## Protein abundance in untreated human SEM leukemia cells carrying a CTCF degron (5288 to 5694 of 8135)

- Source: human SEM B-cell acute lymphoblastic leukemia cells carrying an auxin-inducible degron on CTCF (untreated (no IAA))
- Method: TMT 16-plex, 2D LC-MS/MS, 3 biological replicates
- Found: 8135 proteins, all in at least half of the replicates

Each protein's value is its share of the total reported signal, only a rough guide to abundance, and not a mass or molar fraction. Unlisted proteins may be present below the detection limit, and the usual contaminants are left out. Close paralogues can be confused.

| Rank | Gene | Name | Amount (ppm) |
| --- | --- | --- | --- |
| 5288 | ZNF652 | Zinc finger protein 652 | 13 |
| 5289 | CCDC32 | Coiled-coil domain-containing protein 32 | 13 |
| 5290 | EYA3 | Protein phosphatase EYA3 | 13 |
| 5291 | SUPT20H | Transcription factor SPT20 homolog | 13 |
| 5292 | HNF4G | Hepatocyte nuclear factor 4-gamma | 13 |
| 5293 | KBF2 | H-2K binding factor-2 | 13 |
| 5294 | TBC1D10C | Carabin | 13 |
| 5295 | PIAS1 | E3 SUMO-protein ligase PIAS1 | 13 |
| 5296 | PTPRJ | Receptor-type tyrosine-protein phosphatase eta | 13 |
| 5297 | CISD2 | CDGSH iron-sulfur domain-containing protein 2 | 13 |
| 5298 | EMC4 | ER membrane protein complex subunit 4 | 13 |
| 5299 | GOLGA5 | Golgin subfamily A member 5 | 13 |
| 5300 | TADA3 | Transcriptional adapter 3 | 13 |
| 5301 | TRAPPC14 | Trafficking protein particle complex subunit 14 | 13 |
| 5302 | MBLAC2 | Acyl-coenzyme A thioesterase MBLAC2 | 13 |
| 5303 | ACTR8 | Actin-related protein 8 | 13 |
| 5304 | INPP4A | Inositol polyphosphate-4-phosphatase type I A | 13 |
| 5305 | IKZF4 | Zinc finger protein Eos | 13 |
| 5306 | AMBRA1 | Activating molecule in BECN1-regulated autophagy protein 1 | 13 |
| 5307 | HACL1 | 2-hydroxyacyl-CoA lyase 1 | 13 |
| 5308 | MLST8 | Target of rapamycin complex subunit LST8 | 13 |
| 5309 | PCBP4 | Poly(rC)-binding protein 4 | 13 |
| 5310 | BICD1 | Protein bicaudal D homolog 1 | 13 |
| 5311 | EPB41L5 | Band 4.1-like protein 5 | 13 |
| 5312 | OSBPL1A | Oxysterol-binding protein-related protein 1 | 13 |
| 5313 | NKIRAS2 | NF-kappa-B inhibitor-interacting Ras-like protein 2 | 13 |
| 5314 | SP110 | Sp110 nuclear body protein | 13 |
| 5315 | MRNIP | MRN complex-interacting protein | 12 |
| 5316 | PYCR3 | Pyrroline-5-carboxylate reductase 3 | 12 |
| 5317 | ZNF627 | Zinc finger protein 627 | 12 |
| 5318 | DCTN4 | Dynactin subunit 4 | 12 |
| 5319 | HERC1 | Probable E3 ubiquitin-protein ligase HERC1 | 12 |
| 5320 | UROD | Uroporphyrinogen decarboxylase | 12 |
| 5321 | AMPD3 | AMP deaminase 3 | 12 |
| 5322 | KIF1C | Kinesin-like protein KIF1C | 12 |
| 5323 | NGLY1 | Peptide-N(4)-(N-acetyl-beta-glucosaminyl)asparagine amidase | 12 |
| 5324 | ME1 | NADP-dependent malic enzyme | 12 |
| 5325 | RELCH | RAB11-binding protein RELCH | 12 |
| 5326 | GSTA5 | Glutathione S-transferase A5 | 12 |
| 5327 | ANKMY2 | Ankyrin repeat and MYND domain-containing protein 2 | 12 |
| 5328 | ZFP64 | Zinc finger protein 64 | 12 |
| 5329 | NSMAF | Protein FAN | 12 |
| 5330 | SNIP1 | Smad nuclear-interacting protein 1 | 12 |
| 5331 | TRPM2 | Transient receptor potential cation channel subfamily M member 2 | 12 |
| 5332 | PXMP2 | Peroxisomal membrane protein 2 | 12 |
| 5333 | HMGA2 | High mobility group protein HMGI-C | 12 |
| 5334 | STING1 | Stimulator of interferon genes protein | 12 |
| 5335 | RBBP8 | DNA endonuclease RBBP8 | 12 |
| 5336 | SPPL2A | Signal peptide peptidase-like 2A | 12 |
| 5337 | MTERF4 | Transcription termination factor 4, mitochondrial | 12 |
| 5338 | TXNL4B | Thioredoxin-like protein 4B | 12 |
| 5339 | RRAGD | Ras-related GTP-binding protein D | 12 |
| 5340 | BRF2 | Transcription factor IIIB 50 kDa subunit | 12 |
| 5341 | MCPH1 | Microcephalin | 12 |
| 5342 | LENG8 | Leukocyte receptor cluster member 8 | 12 |
| 5343 | BLTP2 | Bridge-like lipid transfer protein family member 2 | 12 |
| 5344 | VRK3 | Serine/threonine-protein kinase VRK3 | 12 |
| 5345 | WDR91 | WD repeat-containing protein 91 | 12 |
| 5346 | COMMD4 | COMM domain-containing protein 4 | 12 |
| 5347 | TAPT1 | Transmembrane anterior posterior transformation protein 1 homolog | 12 |
| 5348 | TSC22D4 | TSC22 domain family protein 4 | 12 |
| 5349 | U57 | Major capsid protein | 12 |
| 5350 | NAA20 | N-alpha-acetyltransferase 20 | 12 |
| 5351 | GCFC2 | Intron Large complex component GCFC2 | 12 |
| 5352 | DNAJB12 | DnaJ homolog subfamily B member 12 | 12 |
| 5353 | FKBPL | FK506-binding protein-like | 12 |
| 5354 | IGF1R | Insulin-like growth factor 1 receptor | 12 |
| 5355 | LONP2 | Lon protease homolog 2, peroxisomal | 12 |
| 5356 | PGM2L1 | Glucose 1,6-bisphosphate synthase | 12 |
| 5357 | TRAPPC6B | Trafficking protein particle complex subunit 6B | 12 |
| 5358 | RIOK2 | Serine/threonine-protein kinase RIO2 | 12 |
| 5359 | MTCL3 | Microtubule cross-linking factor 3 | 12 |
| 5360 | TRAF3IP1 | TRAF3-interacting protein 1 | 12 |
| 5361 | DFFA | DNA fragmentation factor subunit alpha | 12 |
| 5362 | ST6GAL1 | Beta-galactoside alpha-2,6-sialyltransferase 1 | 12 |
| 5363 | LLGL2 | LLGL scribble cell polarity complex component 2 | 12 |
| 5364 | PAK1 | Serine/threonine-protein kinase PAK 1 | 12 |
| 5365 | FBRS | Probable fibrosin-1 | 12 |
| 5366 | ZBTB24 | Zinc finger and BTB domain-containing protein 24 | 12 |
| 5367 | ARSD | Arylsulfatase D | 12 |
| 5368 | SLC38A10 | Solute carrier family 38 member 10 | 12 |
| 5369 | ESCO2 | N-acetyltransferase ESCO2 | 12 |
| 5370 | CCP110 | Centriolar coiled-coil protein of 110 kDa | 12 |
| 5371 | SSBP4 | Single-stranded DNA-binding protein 4 | 12 |
| 5372 | MSRB2 | Methionine-R-sulfoxide reductase B2, mitochondrial | 12 |
| 5373 | RRAS | Ras-related protein R-Ras | 12 |
| 5374 | ZNF480 | Zinc finger protein 480 | 12 |
| 5375 | RFX7 | DNA-binding protein RFX7 | 12 |
| 5376 | XPNPEP3 | Xaa-Pro aminopeptidase 3 | 12 |
| 5377 | ZNF625 | Zinc finger protein 625 | 12 |
| 5378 | MRTFB | Myocardin-related transcription factor B | 12 |
| 5379 | TMEM143 | Transmembrane protein 143 | 12 |
| 5380 | PHLPP1 | PH domain leucine-rich repeat-containing protein phosphatase 1 | 12 |
| 5381 | NCOA3 | Nuclear receptor coactivator 3 | 12 |
| 5382 | ZDHHC2 | Palmitoyltransferase ZDHHC2 | 12 |
| 5383 | JMY | Junction-mediating and -regulatory protein | 12 |
| 5384 | SCLY | Selenocysteine lyase | 12 |
| 5385 | RENBP | N-acylglucosamine 2-epimerase | 12 |
| 5386 | ZBTB1 | Zinc finger and BTB domain-containing protein 1 | 12 |
| 5387 | uc010bfn.3 |  | 12 |
| 5388 | ALG2 | Alpha-1,3/1,6-mannosyltransferase ALG2 | 12 |
| 5389 | COG6 | Conserved oligomeric Golgi complex subunit 6 | 12 |
| 5390 | PSMG2 | Proteasome assembly chaperone 2 | 12 |
| 5391 | B4DPM5 | cDNA FLJ52960, highly similar to Homo sapiens selenocysteine lyase (SCLY), mRNA | 12 |
| 5392 | THTPA | Thiamine-triphosphatase | 12 |
| 5393 | IQSEC2 | IQ motif and SEC7 domain-containing protein 2 | 12 |
| 5394 | TCEANC2 | Transcription elongation factor A N-terminal and central domain-containing protein 2 | 12 |
| 5395 | ARMC8 | Armadillo repeat-containing protein 8 | 12 |
| 5396 | TAB2 | TGF-beta-activated kinase 1 and MAP3K7-binding protein 2 | 12 |
| 5397 | COPRS | Coordinator of PRMT5 and differentiation stimulator | 12 |
| 5398 | FANCA | Fanconi anemia group A protein | 12 |
| 5399 | Q9UHR3 | Nasopharyngeal carcinoma susceptibility protein LZ16 | 12 |
| 5400 | KAT5 | Histone acetyltransferase KAT5 | 12 |
| 5401 | MYH15 | Myosin-15 | 12 |
| 5402 | DCAF6 | DDB1- and CUL4-associated factor 6 | 12 |
| 5403 | ZFX | Zinc finger X-chromosomal protein | 12 |
| 5404 | SASS6 | Spindle assembly abnormal protein 6 homolog | 12 |
| 5405 | PHC3 | Polyhomeotic-like protein 3 | 12 |
| 5406 | JAKMIP3 | Janus kinase and microtubule-interacting protein 3 | 12 |
| 5407 | BCLAF3 | BCLAF1 and THRAP3 family member 3 | 12 |
| 5408 | POLE2 | DNA polymerase epsilon subunit 2 | 12 |
| 5409 | TADA1 | Transcriptional adapter 1 | 12 |
| 5410 | DPH1 | 2-(3-amino-3-carboxypropyl)histidine synthase subunit 1 | 12 |
| 5411 | QPCTL | Glutaminyl-peptide cyclotransferase-like protein | 12 |
| 5412 | INTS6L | DEAD/H (Asp-Glu-Ala-Asp/His) box polypeptide 26B, isoform CRA_b | 12 |
| 5413 | ERGIC2 | Endoplasmic reticulum-Golgi intermediate compartment protein 2 | 12 |
| 5414 | NOPCHAP1 | NOP protein chaperone 1 | 12 |
| 5415 | RAI1 | Retinoic acid-induced protein 1 | 12 |
| 5416 | MAPK14 | Mitogen-activated protein kinase 14 | 12 |
| 5417 | PEG10 | Retrotransposon-derived protein PEG10 | 12 |
| 5418 | MXD3 | Max dimerization protein 3 | 12 |
| 5419 | MTM1 | Myotubularin | 12 |
| 5420 | BIN3 | Bridging integrator 3 | 12 |
| 5421 | Q86SY9 | Full-length cDNA clone CS0DJ011YD14 of T cells (Jurkat cell line) of Homo sapiens (human) | 12 |
| 5422 | GGA3 | ADP-ribosylation factor-binding protein GGA3 | 12 |
| 5423 | BTN3A3 | Butyrophilin subfamily 3 member A3 | 12 |
| 5424 | FARP1 | FERM, ARHGEF and pleckstrin domain-containing protein 1 | 12 |
| 5425 | ANKRD52 | Serine/threonine-protein phosphatase 6 regulatory ankyrin repeat subunit C | 12 |
| 5426 | WDR83 | WD repeat domain-containing protein 83 | 12 |
| 5427 | C11orf54 | Ester hydrolase C11orf54 | 12 |
| 5428 | NIT1 | Deaminated glutathione amidase | 12 |
| 5429 | UNC13B | Protein unc-13 homolog B | 12 |
| 5430 | CHKB | Choline/ethanolamine kinase | 12 |
| 5431 | ALG11 | GDP-Man:Man(3)GlcNAc(2)-PP-Dol alpha-1,2-mannosyltransferase | 12 |
| 5432 | TTC14 | Tetratricopeptide repeat protein 14 | 12 |
| 5433 | SERINC1 | Serine incorporator 1 | 12 |
| 5434 | MAP3K2 | Mitogen-activated protein kinase kinase kinase 2 | 12 |
| 5435 | MILR1 | Allergin-1 | 12 |
| 5436 | NKTR | NK-tumor recognition protein | 11 |
| 5437 | CEP95 | Centrosomal protein of 95 kDa | 11 |
| 5438 | SKA3 | Spindle and kinetochore-associated protein 3 | 11 |
| 5439 | SARDH | Sarcosine dehydrogenase, mitochondrial | 11 |
| 5440 | CTNNAL1 | Alpha-catulin | 11 |
| 5441 | LYRM2 | LYR motif-containing protein 2 | 11 |
| 5442 | CLSTN1 | Calsyntenin-1 | 11 |
| 5443 | ATP6AP1 | V-type proton ATPase subunit S1 | 11 |
| 5444 | KAT14 | Cysteine-rich protein 2-binding protein | 11 |
| 5445 | MED14 | Mediator of RNA polymerase II transcription subunit 14 | 11 |
| 5446 | EMG1 | Ribosomal RNA small subunit methyltransferase NEP1 | 11 |
| 5447 | ARMC5 | Armadillo repeat-containing protein 5 | 11 |
| 5448 | ZNF564 | Zinc finger protein 564 | 11 |
| 5449 | TRAFD1 | TRAF-type zinc finger domain-containing protein 1 | 11 |
| 5450 | KIAA2013 | Uncharacterized protein KIAA2013 | 11 |
| 5451 | ZNF711 | Zinc finger protein 711 | 11 |
| 5452 | SLC26A6 | Solute carrier family 26 member 6 | 11 |
| 5453 | TTC13 | Tetratricopeptide repeat protein 13 | 11 |
| 5454 | SPC25 | Kinetochore protein Spc25 | 11 |
| 5455 | UNC13A | Protein unc-13 homolog A | 11 |
| 5456 | GOLGA7 | Golgin subfamily A member 7 | 11 |
| 5457 | FERMT2 | Fermitin family homolog 2 | 11 |
| 5458 | VMAC | Vimentin-type intermediate filament-associated coiled-coil protein | 11 |
| 5459 | GALM | Galactose mutarotase | 11 |
| 5460 | GNB5 | Guanine nucleotide-binding protein subunit beta-5 | 11 |
| 5461 | FBXO28 | F-box only protein 28 | 11 |
| 5462 | IGFN1 | Immunoglobulin-like and fibronectin type III domain-containing protein 1 | 11 |
| 5463 | RAB23 | Ras-related protein Rab-23 | 11 |
| 5464 | INTS12 | Integrator complex subunit 12 | 11 |
| 5465 | GNB1L | Guanine nucleotide-binding protein subunit beta-like protein 1 | 11 |
| 5466 | EPM2AIP1 | EPM2A-interacting protein 1 | 11 |
| 5467 | ZNF263 | Zinc finger protein 263 | 11 |
| 5468 | SETMAR | Histone-lysine N-methyltransferase SETMAR | 11 |
| 5469 | ZSWIM8 | Zinc finger SWIM domain-containing protein 8 | 11 |
| 5470 | ARL14EP | ARL14 effector protein | 11 |
| 5471 | MED6 | Mediator of RNA polymerase II transcription subunit 6 | 11 |
| 5472 | ZNF653 | Zinc finger protein 653 | 11 |
| 5473 | TSPYL1 | Testis-specific Y-encoded-like protein 1 | 11 |
| 5474 | DNAJB2 | DnaJ homolog subfamily B member 2 | 11 |
| 5475 | ADNP2 | Activity-dependent neuroprotector homeobox protein 2 | 11 |
| 5476 | RFK | Riboflavin kinase | 11 |
| 5477 | ARID3B | AT-rich interactive domain-containing protein 3B | 11 |
| 5478 | FBXO11 | F-box only protein 11 | 11 |
| 5479 | PTAR1 | Protein prenyltransferase alpha subunit repeat-containing protein 1 | 11 |
| 5480 | CHST14 | Carbohydrate sulfotransferase 14 | 11 |
| 5481 | MCUR1 | Mitochondrial calcium uniporter regulator 1 | 11 |
| 5482 | DMD | Dystrophin | 11 |
| 5483 | SYNJ2 | Synaptojanin-2 | 11 |
| 5484 | FBXW11 | F-box/WD repeat-containing protein 11 | 11 |
| 5485 | GINM1 | Glycoprotein integral membrane protein 1 | 11 |
| 5486 | KAT6A | Histone acetyltransferase KAT6A | 11 |
| 5487 | NMNAT1 | Nicotinamide/nicotinic acid mononucleotide adenylyltransferase 1 | 11 |
| 5488 | CAMLG | Guided entry of tail-anchored proteins factor CAMLG | 11 |
| 5489 | BRAT1 | Integrator complex assembly factor BRAT1 | 11 |
| 5490 | ETS1 | Protein C-ets-1 | 11 |
| 5491 | SELENOK | Selenoprotein K | 11 |
| 5492 | CDK7 | Cyclin-dependent kinase 7 | 11 |
| 5493 | ASPSCR1 | Tether containing UBX domain for GLUT4 | 11 |
| 5494 | CABIN1 | Calcineurin-binding protein cabin-1 | 11 |
| 5495 | DAB2IP | Disabled homolog 2-interacting protein | 11 |
| 5496 | ABCC4 | ATP-binding cassette sub-family C member 4 | 11 |
| 5497 | FRMD4A | FERM domain-containing protein 4A | 11 |
| 5498 | TBCK | TBC domain-containing protein kinase-like protein | 11 |
| 5499 | PAX2 | Paired box protein Pax-2 | 11 |
| 5500 | SREBF2 | Sterol regulatory element-binding protein 2 | 11 |
| 5501 | POLR1F | DNA-directed RNA polymerase I subunit RPA43 | 11 |
| 5502 | CCNDBP1 | Cyclin-D1-binding protein 1 | 11 |
| 5503 | CRTAP | Cartilage-associated protein | 11 |
| 5504 | ZBED1 | E3 SUMO-protein ligase ZBED1 | 11 |
| 5505 | ATR | Serine/threonine-protein kinase ATR | 11 |
| 5506 | MBOAT2 | Membrane-bound glycerophospholipid O-acyltransferase 2 | 11 |
| 5507 | CORO2A | Coronin-2A | 11 |
| 5508 | BLOC1S5 | Biogenesis of lysosome-related organelles complex 1 subunit 5 | 11 |
| 5509 | HECA | Headcase protein homolog | 11 |
| 5510 | SCD5 | Stearoyl-CoA desaturase 5 | 11 |
| 5511 | MUC16 | Mucin-16 | 11 |
| 5512 | SLC35B2 | Adenosine 3'-phospho 5'-phosphosulfate transporter 1 | 11 |
| 5513 | SH2D3C | SH2 domain-containing protein 3C | 11 |
| 5514 | AHDC1 | Transcription factor Gibbin | 11 |
| 5515 | BLTP3A | Bridge-like lipid transfer protein family member 3A | 11 |
| 5516 | FRA10AC1 | Protein FRA10AC1 | 11 |
| 5517 | B7Z8Z9 | cDNA FLJ58721, highly similar to RAC-beta serine/threonine-protein kinase (EC2.7.11.1) | 11 |
| 5518 | TMCO4 | Transmembrane and coiled-coil domain-containing protein 4 | 11 |
| 5519 | ZNF385A | Zinc finger protein 385A | 11 |
| 5520 | RGS10 | Regulator of G-protein signaling 10 | 11 |
| 5521 | SFMBT1 | Scm-like with four MBT domains protein 1 | 11 |
| 5522 | SAPCD2 | Suppressor APC domain-containing protein 2 | 11 |
| 5523 | CHMP6 | Charged multivesicular body protein 6 | 11 |
| 5524 | FES | Tyrosine-protein kinase Fes/Fps | 11 |
| 5525 | SLC25A46 | Mitochondrial outer membrane protein SLC25A46 | 11 |
| 5526 | THAP1 | THAP domain-containing protein 1 | 11 |
| 5527 | RPS6KB1 | Ribosomal protein S6 kinase beta-1 | 11 |
| 5528 | DGKZ | Diacylglycerol kinase zeta | 11 |
| 5529 | PELI1 | E3 ubiquitin-protein ligase pellino homolog 1 | 11 |
| 5530 | ZBTB10 | Zinc finger and BTB domain-containing protein 10 | 11 |
| 5531 | TSHZ1 | Teashirt homolog 1 | 11 |
| 5532 | BLTP1 | Bridge-like lipid transfer protein family member 1 | 11 |
| 5533 | KALRN | Kalirin | 11 |
| 5534 | CEP63 | Centrosomal protein of 63 kDa | 11 |
| 5535 | ZNF770 | Zinc finger protein 770 | 11 |
| 5536 | NADH5 | NADH-ubiquinone oxidoreductase chain 5 | 11 |
| 5537 | AFTPH | Aftiphilin | 11 |
| 5538 | BTN2A1 | Butyrophilin subfamily 2 member A1 | 11 |
| 5539 | DAXX | Death domain-associated protein 6 | 11 |
| 5540 | RRAS2 | Ras-related protein R-Ras2 | 11 |
| 5541 | FAM83D | Protein FAM83D | 11 |
| 5542 | EBAG9 | Receptor-binding cancer antigen expressed on SiSo cells | 11 |
| 5543 | POC5 | Centrosomal protein POC5 | 11 |
| 5544 | TMEM237 | Transmembrane protein 237 | 11 |
| 5545 | ALG10B | Dol-P-Glc:Glc(2)Man(9)GlcNAc(2)-PP-Dol alpha-1,2-glucosyltransferase | 11 |
| 5546 | IFRD1 | Interferon-related developmental regulator 1 | 11 |
| 5547 | ODR4 | Protein odr-4 homolog | 11 |
| 5548 | MRPL28 | Large ribosomal subunit protein bL28m | 11 |
| 5549 | ARSA | Arylsulfatase A | 11 |
| 5550 | SENP3 | Sentrin-specific protease 3 | 11 |
| 5551 | HNF4A | Hepatocyte nuclear factor 4-alpha | 11 |
| 5552 | RLIG1 | RNA ligase 1 | 11 |
| 5553 | HEXIM2 | Protein HEXIM2 | 11 |
| 5554 | BANK1 | B-cell scaffold protein with ankyrin repeats | 11 |
| 5555 | FAM118B | Protein FAM118B | 11 |
| 5556 | ITGB7 | Integrin beta-7 | 11 |
| 5557 | FLJ00398 | FLJ00398 protein | 11 |
| 5558 | CMC2 | COX assembly mitochondrial protein 2 homolog | 11 |
| 5559 | YEATS2 | YEATS domain-containing protein 2 | 11 |
| 5560 | SLC25A29 | Mitochondrial basic amino acids transporter | 11 |
| 5561 | ZNF430 | Zinc finger protein 430 | 11 |
| 5562 | ZNF3 | Zinc finger protein 3 | 11 |
| 5563 | CTTNBP2NL | CTTNBP2 N-terminal-like protein | 11 |
| 5564 | MAP4K3 | Mitogen-activated protein kinase kinase kinase kinase 3 | 11 |
| 5565 | COL1A2 | Collagen alpha-2(I) chain | 11 |
| 5566 | ZNF595_53382_206aa |  | 11 |
| 5567 | APEX2 | DNA-(apurinic or apyrimidinic site) endonuclease 2 | 11 |
| 5568 | LRRC42 | Leucine-rich repeat-containing protein 42 | 11 |
| 5569 | SPRYD4 | SPRY domain-containing protein 4 | 11 |
| 5570 | CFAP97 | Cilia- and flagella-associated protein 97 | 11 |
| 5571 | MARF1 | Meiosis regulator and mRNA stability factor 1 | 11 |
| 5572 | DDHD2 | Triacylglycerol hydrolase DDHD2 | 11 |
| 5573 | TRIP4 | Activating signal cointegrator 1 | 11 |
| 5574 | LIX1L | LIX1-like protein | 11 |
| 5575 | Q14473 | GLOBIN domain-containing protein | 11 |
| 5576 | PRKRIP1 | PRKR-interacting protein 1 | 11 |
| 5577 | NEURL4 | Neuralized-like protein 4 | 11 |
| 5578 | GLCE | D-glucuronyl C5-epimerase | 11 |
| 5579 | CDC26 | Anaphase-promoting complex subunit CDC26 | 11 |
| 5580 | MROH1 | Maestro heat-like repeat-containing protein family member 1 | 11 |
| 5581 | SVIL | Supervillin | 11 |
| 5582 | OXSM | 3-oxoacyl-[acyl-carrier-protein] synthase, mitochondrial | 11 |
| 5583 | HERC5 | E3 ISG15--protein ligase HERC5 | 11 |
| 5584 | ZNF623 | Zinc finger protein 623 | 11 |
| 5585 | TANC2 | Protein TANC2 | 11 |
| 5586 | B7Z1L2 | cDNA FLJ59586, highly similar to Diacylglycerol kinase zeta | 11 |
| 5587 | Q59EM2 | PH domain-containing protein | 11 |
| 5588 | TTC7A | Tetratricopeptide repeat protein 7A | 11 |
| 5589 | ARHGAP11A | Rho GTPase-activating protein 11A | 11 |
| 5590 | EPHB4 | Ephrin type-B receptor 4 | 11 |
| 5591 | ZNHIT2 | Zinc finger HIT domain-containing protein 2 | 11 |
| 5592 | CPQ | Carboxypeptidase Q | 11 |
| 5593 | CNST | Consortin | 11 |
| 5594 | CD63 | CD63 antigen | 11 |
| 5595 | TMEM119 | Transmembrane protein 119 | 11 |
| 5596 | DUS1L | tRNA-dihydrouridine(16/17) synthase [NAD(P)(+)]-like | 11 |
| 5597 | CBL | E3 ubiquitin-protein ligase CBL | 11 |
| 5598 | PI4K2A | Phosphatidylinositol 4-kinase type 2-alpha | 11 |
| 5599 | NGRN | Neugrin | 11 |
| 5600 | SREBF1 | Sterol regulatory element-binding protein 1 | 11 |
| 5601 | TRMU | Mitochondrial tRNA-specific 2-thiouridylase 1 | 10 |
| 5602 | NEDD4 | E3 ubiquitin-protein ligase NEDD4 | 10 |
| 5603 | ARID4A | AT-rich interactive domain-containing protein 4A | 10 |
| 5604 | STIM2 | Stromal interaction molecule 2 | 10 |
| 5605 | ZNF419 | Zinc finger protein 419 | 10 |
| 5606 | ORAI2_102076689_28aa |  | 10 |
| 5607 | TRIM6-TRIM34 | TRIM6-TRIM34 readthrough | 10 |
| 5608 | STX16 | Syntaxin-16 | 10 |
| 5609 | TPBG | Trophoblast glycoprotein | 10 |
| 5610 | RABL2B | Rab-like protein 2B | 10 |
| 5611 | PRKCB | Protein kinase C beta type | 10 |
| 5612 | NLRC3 | NLR family CARD domain-containing protein 3 | 10 |
| 5613 | AKAP10 | A-kinase anchor protein 10, mitochondrial | 10 |
| 5614 | OMA1 | Metalloendopeptidase OMA1, mitochondrial | 10 |
| 5615 | ECD | Protein ecdysoneless homolog | 10 |
| 5616 | GCC1 | GRIP and coiled-coil domain-containing protein 1 | 10 |
| 5617 | KIAA0586 | Protein TALPID3 | 10 |
| 5618 | CRYBG1 | Beta/gamma crystallin domain-containing protein 1 | 10 |
| 5619 | ADAT1 | tRNA-specific adenosine deaminase 1 | 10 |
| 5620 | TFE3 | Transcription factor E3 | 10 |
| 5621 | FXN | Frataxin, mitochondrial | 10 |
| 5622 | RABL2A | Rab-like protein 2A | 10 |
| 5623 | ZNF443 | Zinc finger protein 443 | 10 |
| 5624 | B4E3U6 | cDNA FLJ58239, highly similar to Zinc finger protein 317 | 10 |
| 5625 | MTMR1 | Phosphatidylinositol-3-phosphate phosphatase MTMR1 | 10 |
| 5626 | GOLGA6L1 | Golgin subfamily A member 6-like protein 1 | 10 |
| 5627 | USP3 | Ubiquitin carboxyl-terminal hydrolase 3 | 10 |
| 5628 | ARK2N | Protein ARK2N | 10 |
| 5629 | WRAP53 | Telomerase Cajal body protein 1 | 10 |
| 5630 | EPHB3 | Ephrin type-B receptor 3 | 10 |
| 5631 | CDK4 | Cyclin-dependent kinase 4 | 10 |
| 5632 | PIH1D1 | PIH1 domain-containing protein 1 | 10 |
| 5633 | BTN3A2 | Butyrophilin subfamily 3 member A2 | 10 |
| 5634 | ARL13B | ADP-ribosylation factor-like protein 13B | 10 |
| 5635 | ZNF493 | Zinc finger protein 493 | 10 |
| 5636 | CBR4 | 3-oxoacyl-[acyl-carrier-protein] reductase | 10 |
| 5637 | NCAM1 | Neural cell adhesion molecule 1 | 10 |
| 5638 | SDHAF3 | Succinate dehydrogenase assembly factor 3, mitochondrial | 10 |
| 5639 | NR2F6 | Nuclear receptor subfamily 2 group F member 6 | 10 |
| 5640 | NUMB | Protein numb homolog | 10 |
| 5641 | UNC5B | Netrin receptor UNC5B | 10 |
| 5642 | B4E0U5 | cDNA FLJ56707, highly similar to Serine/threonine-protein kinase VRK3 | 10 |
| 5643 | ZNF628 | Zinc finger protein 628 | 10 |
| 5644 | BRCC3 | Lys-63-specific deubiquitinase BRCC36 | 10 |
| 5645 | PKP4 | Plakophilin-4 | 10 |
| 5646 | RMND1 | Required for meiotic nuclear division protein 1 homolog | 10 |
| 5647 | AGO3 | Protein argonaute-3 | 10 |
| 5648 | ABRAXAS1 | BRCA1-A complex subunit Abraxas 1 | 10 |
| 5649 | MUC19 | Mucin-19 | 10 |
| 5650 | ABL1 | Tyrosine-protein kinase ABL1 | 10 |
| 5651 | MPP1 | 55 kDa erythrocyte membrane protein | 10 |
| 5652 | LRP10 | Low-density lipoprotein receptor-related protein 10 | 10 |
| 5653 | FAM117B | Protein FAM117B | 10 |
| 5654 | ABCB1 | ATP-dependent translocase ABCB1 | 10 |
| 5655 | JMJD7 | Bifunctional peptidase and (3S)-lysyl hydroxylase JMJD7 | 10 |
| 5656 | TRIM11 | E3 ubiquitin-protein ligase TRIM11 | 10 |
| 5657 | MSANTD4 | Myb/SANT-like DNA-binding domain-containing protein 4 | 10 |
| 5658 | MELTF | Melanotransferrin | 10 |
| 5659 | ZFP82 | Zinc finger protein 82 homolog | 10 |
| 5660 | SLC37A4 | Glucose-6-phosphate exchanger SLC37A4 | 10 |
| 5661 | METTL15 | 12S rRNA N(4)-cytidine methyltransferase METTL15 | 10 |
| 5662 | AP4E1 | AP-4 complex subunit epsilon-1 | 10 |
| 5663 | SHROOM2 | Protein Shroom2 | 10 |
| 5664 | RAB22A | Ras-related protein Rab-22A | 10 |
| 5665 | GALC | Galactocerebrosidase | 10 |
| 5666 | JADE2 | E3 ubiquitin-protein ligase Jade-2 | 10 |
| 5667 | uc002itg.3 |  | 10 |
| 5668 | MAML1 | Mastermind-like protein 1 | 10 |
| 5669 | LPIN2 | Phosphatidate phosphatase LPIN2 | 10 |
| 5670 | IQCB1 | IQ calmodulin-binding motif-containing protein 1 | 10 |
| 5671 | GET1 | Guided entry of tail-anchored proteins factor 1 | 10 |
| 5672 | ZCCHC3 | Zinc finger CCHC domain-containing protein 3 | 10 |
| 5673 | TNRC6A | Trinucleotide repeat-containing gene 6A protein | 10 |
| 5674 | VEZT | Vezatin | 10 |
| 5675 | B3KSI8 | cDNA FLJ36385 fis, clone THYMU2008727, highly similar to Probable phospholipid-transporting ATPase IIB | 10 |
| 5676 | IFRD2 | Interferon-related developmental regulator 2 | 10 |
| 5677 | SLC25A30 | Kidney mitochondrial carrier protein 1 | 10 |
| 5678 | OSBPL3 | Oxysterol-binding protein-related protein 3 | 10 |
| 5679 | ARHGAP26 | Rho GTPase-activating protein 26 | 10 |
| 5680 | ATAT1 | Alpha-tubulin N-acetyltransferase 1 | 10 |
| 5681 | ITGA6 | Integrin alpha-6 | 9.9 |
| 5682 | FOXO3 | Forkhead box protein O3 | 9.9 |
| 5683 | ARMCX2 | Armadillo repeat-containing X-linked protein 2 | 9.9 |
| 5684 | RIPK2 | Receptor-interacting serine/threonine-protein kinase 2 | 9.9 |
| 5685 | COQ8B | Atypical kinase COQ8B, mitochondrial | 9.9 |
| 5686 | PARP4 | Protein mono-ADP-ribosyltransferase PARP4 | 9.9 |
| 5687 | BACH1 | Transcription regulator protein BACH1 | 9.9 |
| 5688 | PEX1 | Peroxisomal ATPase PEX1 | 9.9 |
| 5689 | NMRAL1 | NmrA-like family domain-containing protein 1 | 9.9 |
| 5690 | SPAG1 | Sperm-associated antigen 1 | 9.9 |
| 5691 | SOX12 | Transcription factor SOX-12 | 9.9 |
| 5692 | ADCY6 | Adenylate cyclase type 6 | 9.8 |
| 5693 | LENG9 | Leukocyte receptor cluster member 9 | 9.8 |
| 5694 | MTHFR | Methylenetetrahydrofolate reductase (NADPH) | 9.8 |